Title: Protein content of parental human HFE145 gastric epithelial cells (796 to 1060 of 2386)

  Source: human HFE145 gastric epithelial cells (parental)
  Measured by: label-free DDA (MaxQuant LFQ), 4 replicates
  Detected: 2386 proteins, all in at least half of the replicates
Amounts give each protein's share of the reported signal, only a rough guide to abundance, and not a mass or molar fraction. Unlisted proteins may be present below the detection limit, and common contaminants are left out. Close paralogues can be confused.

796. Peptidyl-prolyl cis-trans isomerase FKBP1A (FKBP1A) | 0.017%
797. Ras-related protein Rab-34 (RAB34) | 0.017%
798. Interleukin enhancer-binding factor 2 (ILF2) | 0.017%
799. Cystatin-B (CSTB) | 0.017%
800. Collagen alpha-1(V) chain (COL5A1) | 0.017%
801. EF-hand domain-containing protein D2 (EFHD2) | 0.017%
802. Eukaryotic translation initiation factor 3 subunit D (EIF3D) | 0.017%
803. Kinesin-like protein KIF23 (KIF23) | 0.017%
804. eIF5-mimic protein 1 (BZW2) | 0.017%
805. Cytoplasmic dynein 1 light intermediate chain 1 (DYNC1LI1) | 0.017%
806. 5'-3' exonuclease PLD3 (PLD3) | 0.017%
807. Endoplasmic reticulum membrane protein complex subunit 7 (EMC7) | 0.017%
808. Vacuolar protein sorting-associated protein 35 (VPS35) | 0.017%
809. Ankyrin repeat and LEM domain-containing protein 2 (ANKLE2) | 0.017%
810. Peptidyl-prolyl cis-trans isomerase F, mitochondrial (PPIF) | 0.017%
811. CCHC-type zinc finger nucleic acid binding protein (CNBP) | 0.017%
812. DDRGK domain-containing protein 1 (DDRGK1) | 0.017%
813. Synaptosomal-associated protein 23 (SNAP23) | 0.017%
814. CD81 antigen (CD81) | 0.017%
815. AP-1 complex subunit gamma-1 (AP1G1) | 0.017%
816. Ubiquitin-conjugating enzyme E2 L3 (UBE2L3) | 0.017%
817. Polypyrimidine tract-binding protein 1 (PTBP1) | 0.017%
818. Very long-chain specific acyl-CoA dehydrogenase, mitochondrial (ACADVL) | 0.017%
819. Single-stranded DNA-binding protein, mitochondrial (SSBP1) | 0.016%
820. Serine/arginine-rich splicing factor 1 (SRSF1) | 0.016%
821. Septin-6 (SEPTIN6) | 0.016%
822. YTH domain-containing family protein 2 (YTHDF2) | 0.016%, found in 3 of 4
823. Nck-associated protein 1 (NCKAP1) | 0.016%
824. Programmed cell death protein 5 (PDCD5) | 0.016%
825. Receptor-type tyrosine-protein phosphatase F (PTPRF) | 0.016%
826. N-alpha-acetyltransferase 15, NatA auxiliary subunit (NAA15) | 0.016%
827. Eukaryotic translation initiation factor 3 subunit C (EIF3C/EIF3CL) | 0.016%
828. Serine/threonine-protein kinase N2 (PKN2) | 0.016%
829. Syntaxin-7 (STX7) | 0.016%
830. Transient receptor potential cation channel subfamily V member 2 (TRPV2) | 0.016%
831. Lysophosphatidylserine lipase ABHD12 (ABHD12) | 0.016%
832. Protein S100-A13 (S100A13) | 0.016%
833. AP-1 complex subunit beta-1 (AP1B1) | 0.016%
834. Condensin complex subunit 2 (NCAPH) | 0.016%
835. Glucosidase 2 subunit beta (PRKCSH) | 0.016%
836. Interleukin enhancer-binding factor 3 (ILF3) | 0.016%
837. Actin-related protein 2/3 complex subunit 3 (ARPC3) | 0.016%
838. Tripeptidyl-peptidase 1 (TPP1) | 0.016%
839. SAP domain-containing ribonucleoprotein (SARNP) | 0.016%
840. Cytochrome c oxidase subunit NDUFA4 (NDUFA4) | 0.016%
841. Proteasome activator complex subunit 1 (PSME1) | 0.016%
842. Hydroxyacyl-coenzyme A dehydrogenase, mitochondrial (HADH) | 0.016%
843. Lysosome-associated membrane glycoprotein 2 (LAMP2) | 0.016%
844. DnaJ homolog subfamily C member 9 (DNAJC9) | 0.016%
845. Ran GTPase-activating protein 1 (RANGAP1) | 0.016%
846. Adenylate kinase 2, mitochondrial (AK2) | 0.016%
847. E3 ubiquitin/ISG15 ligase TRIM25 (TRIM25) | 0.016%
848. SH3 domain-binding glutamic acid-rich-like protein 3 (SH3BGRL3) | 0.016%
849. High mobility group protein B3 (HMGB3) | 0.016%
850. Peptidyl-prolyl cis-trans isomerase FKBP2 (FKBP2) | 0.016%
851. Sorting nexin-6 (SNX6) | 0.015%
852. Palmitoyltransferase ZDHHC5 (ZDHHC5) | 0.015%
853. Dolichyl-diphosphooligosaccharide--protein glycosyltransferase subunit MAGT1 (MAGT1) | 0.015%
854. Acetyl-CoA acetyltransferase, cytosolic (ACAT2) | 0.015%
855. Lanosterol synthase (LSS) | 0.015%
856. AP-1 complex subunit mu-1 (AP1M1) | 0.015%
857. Signal recognition particle subunit SRP54 (SRP54) | 0.015%
858. Vesicle-associated membrane protein 3 (VAMP3) | 0.015%
859. Hepatocyte growth factor-regulated tyrosine kinase substrate (HGS) | 0.015%
860. Asparagine--tRNA ligase, cytoplasmic (NARS1) | 0.015%
861. Cell cycle control protein 50A (TMEM30A) | 0.015%
862. Multifunctional procollagen lysine hydroxylase and glycosyltransferase LH3 (PLOD3) | 0.015%
863. Histidine--tRNA ligase, cytoplasmic (HARS1) | 0.015%
864. Lysosomal protective protein (CTSA) | 0.015%
865. Sorting nexin-2 (SNX2) | 0.015%
866. Catenin alpha-2 (CTNNA2) | 0.015%
867. Endoplasmic reticulum resident protein 44 (ERP44) | 0.015%
868. Triple functional domain protein (TRIO) | 0.015%
869. Eukaryotic translation initiation factor 2A (EIF2A) | 0.015%
870. UBX domain-containing protein 4 (UBXN4) | 0.015%
871. Spliceosome RNA helicase DDX39B (DDX39B) | 0.015%
872. Signal peptidase complex subunit 2 (SPCS2) | 0.015%
873. Citron Rho-interacting kinase (CIT) | 0.015%
874. Proteasome subunit alpha type-7 (PSMA7/PSMA8) | 0.015%
875. Carbonyl reductase [NADPH] 1 (CBR1) | 0.015%
876. Eukaryotic translation initiation factor 3 subunit M (EIF3M) | 0.015%
877. Destrin (DSTN) | 0.015%
878. Coronin-1B (CORO1B) | 0.015%
879. Serine palmitoyltransferase 2 (SPTLC2) | 0.015%
880. Serine-threonine kinase receptor-associated protein (STRAP) | 0.015%
881. Mitochondrial adenyl nucleotide antiporter SLC25A24 (SLC25A24) | 0.015%
882. E3 UFM1-protein ligase 1 (UFL1) | 0.015%
883. Transmembrane 9 superfamily member 3 (TM9SF3) | 0.015%
884. Uveal autoantigen with coiled-coil domains and ankyrin repeats (UACA) | 0.015%
885. Interferon-induced transmembrane protein 3 (IFITM3/IFITM1/IFITM2) | 0.015%
886. Inverted formin-2 (INF2) | 0.015%
887. Cytoplasmic dynein 1 intermediate chain 2 (DYNC1I2) | 0.015%
888. Calpastatin (CAST) | 0.015%
889. GRIP1-associated protein 1 (GRIPAP1) | 0.015%
890. ATP synthase F(0) complex subunit g, mitochondrial (ATP5MG) | 0.015%
891. Neuropilin-2 (NRP2) | 0.015%
892. Complement component 1 Q subcomponent-binding protein, mitochondrial (C1QBP) | 0.015%
893. PRA1 family protein 2 (PRAF2) | 0.015%
894. Ubiquitin carboxyl-terminal hydrolase 14 (USP14) | 0.015%
895. Trafficking protein particle complex subunit 3 (TRAPPC3) | 0.015%
896. Unconventional myosin-VI (MYO6) | 0.014%
897. Cytochrome b-c1 complex subunit Rieske, mitochondrial (UQCRFS1) | 0.014%
898. Protein NDRG3 (NDRG3) | 0.014%, found in 3 of 4
899. PRA1 family protein 3 (ARL6IP5) | 0.014%
900. Copine-1 (CPNE1) | 0.014%
901. Sorting nexin-1 (SNX1) | 0.014%
902. Proteolipid protein 2 (PLP2) | 0.014%, found in 2 of 4
903. Ribosome maturation protein SBDS (SBDS) | 0.014%
904. DnaJ homolog subfamily C member 8 (DNAJC8) | 0.014%
905. CYFIP-related Rac1 interactor B (CYRIB) | 0.014%
906. V-type proton ATPase subunit C 1 (ATP6V1C1) | 0.014%
907. Ras-related protein Rab-8A (RAB8A) | 0.014%
908. Macrophage-capping protein (CAPG) | 0.014%
909. Lanosterol 14-alpha demethylase (CYP51A1) | 0.014%
910. E3 ubiquitin-protein ligase UBR4 (UBR4) | 0.014%
911. Eukaryotic translation initiation factor 6 (EIF6) | 0.014%
912. Signal transducer and activator of transcription 3 (STAT3) | 0.014%
913. Calpain-1 catalytic subunit (CAPN1) | 0.014%
914. Probable glutathione peroxidase 8 (GPX8) | 0.014%
915. Matrin-3 (MATR3) | 0.014%
916. Cyclin-G-associated kinase (GAK) | 0.014%
917. Eukaryotic translation initiation factor 3 subunit G (EIF3G) | 0.014%
918. Cytochrome c oxidase subunit 7A2, mitochondrial (COX7A2) | 0.014%
919. Syntaxin-4 (STX4) | 0.014%
920. Serine/threonine-protein phosphatase PGAM5, mitochondrial (PGAM5) | 0.014%
921. UDP-glucose 6-dehydrogenase (UGDH) | 0.014%
922. Serine/arginine-rich splicing factor 3 (SRSF3) | 0.014%
923. Eukaryotic translation initiation factor 3 subunit F (EIF3F) | 0.014%
924. Thioredoxin-related transmembrane protein 2 (TMX2) | 0.014%
925. Antigen peptide transporter 1 (TAP1) | 0.014%
926. Protein-glutamine gamma-glutamyltransferase 2 (TGM2) | 0.014%
927. Malignant T-cell-amplified sequence 1 (MCTS1/MCTS2) | 0.014%
928. Kinesin light chain 2 (KLC2) | 0.014%
929. ER membrane protein complex subunit 2 (EMC2) | 0.014%
930. Mitochondrial import receptor subunit TOM34 (TOMM34) | 0.014%
931. RNA-splicing ligase RtcB homolog (RTCB) | 0.014%
932. Peptidyl-prolyl cis-trans isomerase FKBP4 (FKBP4) | 0.014%
933. Ras-related protein Rab-35 (RAB35) | 0.014%
934. ERO1-like protein alpha (ERO1A) | 0.014%
935. ATP synthase F(0) complex subunit e, mitochondrial (ATP5ME) | 0.014%
936. Ras-related protein Rab-23 (RAB23) | 0.014%
937. Heat shock protein 105 kDa (HSPH1) | 0.014%
938. DnaJ homolog subfamily B member 1 (DNAJB1) | 0.013%
939. Echinoderm microtubule-associated protein-like 4 (EML4) | 0.013%
940. Tight junction protein 1 (TJP1) | 0.013%
941. N-alpha-acetyltransferase 25, NatB auxiliary subunit (NAA25) | 0.013%
942. Dystroglycan 1 (DAG1) | 0.013%
943. Histone H1.4 (H1-4) | 0.013%
944. Ubiquitin carboxyl-terminal hydrolase 9X (USP9X) | 0.013%
945. Heat shock 70 kDa protein 4 (HSPA4) | 0.013%
946. Exocyst complex component 4 (EXOC4) | 0.013%
947. NADH dehydrogenase [ubiquinone] 1 beta subcomplex subunit 4 (NDUFB4) | 0.013%
948. Disks large homolog 1 (DLG1) | 0.013%
949. Serine/arginine-rich splicing factor 2 (SRSF2) | 0.013%
950. Tryptophan--tRNA ligase, cytoplasmic (WARS1) | 0.013%
951. Cathepsin B (CTSB) | 0.013%
952. Mitochondrial antiviral-signaling protein (MAVS) | 0.013%
953. Isocitrate dehydrogenase [NADP], mitochondrial (IDH2) | 0.013%
954. Leucine--tRNA ligase, cytoplasmic (LARS1) | 0.013%
955. 40S ribosomal protein S15a (H3BN98) | 0.013%
956. General vesicular transport factor p115 (USO1) | 0.013%
957. Transport and Golgi organization protein 1 homolog (MIA3) | 0.013%
958. CDGSH iron-sulfur domain-containing protein 1 (CISD1) | 0.013%
959. Arf-GAP domain and FG repeat-containing protein 1 (AGFG1) | 0.013%
960. Glutathione S-transferase kappa 1 (GSTK1) | 0.013%
961. Cytochrome b-c1 complex subunit 9 (UQCR10) | 0.013%
962. Phosphatidylinositol-3-phosphatase SAC1 (SACM1L) | 0.013%
963. WD repeat and FYVE domain-containing protein 1 (WDFY1) | 0.013%
964. Cation-dependent mannose-6-phosphate receptor (M6PR) | 0.013%
965. Dedicator of cytokinesis protein 7 (DOCK7) | 0.013%
966. RNA-binding protein EWS (EWSR1) | 0.013%
967. Fascin (FSCN1) | 0.013%
968. Programmed cell death protein 10 (PDCD10) | 0.013%
969. Kinesin-like protein KIF11 (KIF11) | 0.013%
970. Ephrin type-B receptor 2 (EPHB2) | 0.013%
971. Lysophosphatidylcholine acyltransferase 2 (LPCAT2) | 0.013%
972. Ubiquitin-associated protein 2 (UBAP2) | 0.013%
973. Phosphoglycerate mutase 1 (PGAM1) | 0.013%
974. Leucyl-cystinyl aminopeptidase (LNPEP) | 0.013%
975. Inosine-5'-monophosphate dehydrogenase 2 (IMPDH2) | 0.013%
976. Golgi-specific brefeldin A-resistance guanine nucleotide exchange factor 1 (GBF1) | 0.013%
977. Serine/threonine-protein kinase 24 (STK24) | 0.013%
978. Puromycin-sensitive aminopeptidase (NPEPPS) | 0.013%
979. Dual specificity protein phosphatase 3 (DUSP3) | 0.013%
980. Ribonucleoside-diphosphate reductase large subunit (RRM1) | 0.013%
981. Lamin-B1 (LMNB1) | 0.013%
982. Cytochrome b5 type B (CYB5B) | 0.013%
983. Methionine aminopeptidase 1 (METAP1) | 0.013%
984. Interferon-induced, double-stranded RNA-activated protein kinase (EIF2AK2) | 0.013%
985. 26S proteasome non-ATPase regulatory subunit 6 (PSMD6) | 0.013%
986. Polypeptide N-acetylgalactosaminyltransferase 2 (GALNT2) | 0.012%
987. Large ribosomal subunit protein eL29 (RPL29) | 0.012%
988. Glutaredoxin-3 (GLRX3) | 0.012%
989. Ubiquitin-conjugating enzyme E2 variant 1 (UBE2V1) | 0.012%
990. Squalene synthase (FDFT1) | 0.012%
991. NADH dehydrogenase [ubiquinone] 1 beta subcomplex subunit 1 (NDUFB1) | 0.012%
992. C-type mannose receptor 2 (MRC2) | 0.012%
993. Serine/threonine-protein kinase TAO3 (TAOK3) | 0.012%
994. Tumor necrosis factor alpha-induced protein 2 (TNFAIP2) | 0.012%
995. Ceramide synthase 2 (CERS2) | 0.012%
996. NADH dehydrogenase [ubiquinone] 1 alpha subcomplex subunit 13 (NDUFA13) | 0.012%
997. MOB kinase activator 1A (MOB1A) | 0.012%
998. DCC-interacting protein 13-beta (APPL2) | 0.012%
999. Cysteine-rich protein 2 (CRIP2) | 0.012%
1000. Zinc transporter 7 (SLC30A7) | 0.012%
1001. Exocyst complex component 1 (EXOC1) | 0.012%
1002. CD82 antigen (CD82) | 0.012%, found in 3 of 4
1003. Hsp90 co-chaperone Cdc37 (CDC37) | 0.012%
1004. Heterogeneous nuclear ribonucleoprotein D (HNRNPD) | 0.012%
1005. Nucleosome assembly protein 1-like 4 (NAP1L4) | 0.012%
1006. Cyclin-dependent kinase 4 (CDK4) | 0.012%
1007. Ras-related protein Rab-5A (RAB5A) | 0.012%
1008. GPI-anchor transamidase component PIGT (PIGT) | 0.012%
1009. LIM domain only protein 7 (LMO7) | 0.012%
1010. Coactosin-like protein (COTL1) | 0.012%
1011. Rho-associated protein kinase 2 (ROCK2) | 0.012%
1012. Adenosine 5'-monophosphoramidase HINT1 (HINT1) | 0.012%
1013. 26S proteasome regulatory subunit 7 (PSMC2) | 0.012%
1014. Four and a half LIM domains protein 2 (FHL2) | 0.012%
1015. Nesprin-2 (SYNE2) | 0.012%, found in 3 of 4
1016. Signal recognition particle subunit SRP68 (SRP68) | 0.012%
1017. Methionine--tRNA ligase, cytoplasmic (MARS1) | 0.012%
1018. Gamma-glutamyl hydrolase (GGH) | 0.012%
1019. Transcription elongation factor A protein 1 (TCEA1) | 0.012%
1020. Eukaryotic translation initiation factor 1A, X-chromosomal (EIF1AX/EIF1AY) | 0.012%
1021. 26S proteasome non-ATPase regulatory subunit 12 (PSMD12) | 0.012%
1022. Enoyl-CoA hydratase, mitochondrial (ECHS1) | 0.012%
1023. Eukaryotic translation initiation factor 5 (EIF5) | 0.012%
1024. Tyrosine-protein phosphatase non-receptor type 23 (PTPN23) | 0.012%
1025. Serine/arginine-rich splicing factor 7 (SRSF7) | 0.012%
1026. Golgi-associated plant pathogenesis-related protein 1 (GLIPR2) | 0.012%
1027. Syntaxin-binding protein 3 (STXBP3) | 0.012%
1028. Cyclin-dependent kinase 2 (CDK2) | 0.012%
1029. Replication protein A 70 kDa DNA-binding subunit (RPA1) | 0.012%
1030. Nuclear protein localization protein 4 homolog (NPLOC4) | 0.012%
1031. Protein NDRG1 (NDRG1) | 0.012%
1032. Methionine aminopeptidase 2 (METAP2) | 0.012%
1033. Lethal(2) giant larvae protein homolog 1 (LLGL1) | 0.012%
1034. S-adenosylmethionine synthase isoform type-2 (MAT2A) | 0.012%
1035. CD109 antigen (CD109) | 0.012%
1036. TBC1 domain family member 10B (TBC1D10B) | 0.012%
1037. Putative heat shock protein HSP 90-beta 2 (HSP90AB2P) | 0.012%
1038. Small ribosomal subunit protein uS19 (RPS15) | 0.012%
1039. Membrane-associated progesterone receptor component 2 (PGRMC2) | 0.012%
1040. Serine/threonine-protein phosphatase PP1-gamma catalytic subunit (PPP1CC) | 0.012%
1041. Cartilage-associated protein (CRTAP) | 0.012%
1042. Solute carrier family 12 member 2 (SLC12A2) | 0.012%
1043. Long-chain-fatty-acid--CoA ligase 5 (ACSL5) | 0.011%, found in 3 of 4
1044. General transcription factor IIF subunit 2 (GTF2F2) | 0.011%
1045. ADP-ribosylation factor GTPase-activating protein 2 (ARFGAP2) | 0.011%
1046. Protein sel-1 homolog 1 (SEL1L) | 0.011%
1047. GRB10-interacting GYF protein 2 (GIGYF2) | 0.011%
1048. Heat shock protein 75 kDa, mitochondrial (TRAP1) | 0.011%
1049. NADH dehydrogenase [ubiquinone] 1 beta subcomplex subunit 6 (NDUFB6) | 0.011%, found in 3 of 4
1050. Eukaryotic translation initiation factor 3 subunit I (EIF3I) | 0.011%
1051. Dynein light chain 1, cytoplasmic (DYNLL1) | 0.011%
1052. Translocating chain-associated membrane protein 1 (TRAM1) | 0.011%
1053. Guanine nucleotide-binding protein G(i) subunit alpha-1 (GNAI1) | 0.011%
1054. Isoleucine--tRNA ligase, cytoplasmic (IARS1) | 0.011%
1055. Electrogenic aspartate/glutamate antiporter SLC25A12, mitochondrial (SLC25A12) | 0.011%
1056. Importin subunit alpha-7 (KPNA6/KPNA5) | 0.011%
1057. Fumarate hydratase, mitochondrial (FH) | 0.011%
1058. Glutathione S-transferase 3, mitochondrial (MGST3) | 0.011%
1059. Aladin (AAAS) | 0.011%
1060. Heterogeneous nuclear ribonucleoprotein F (HNRNPF) | 0.011%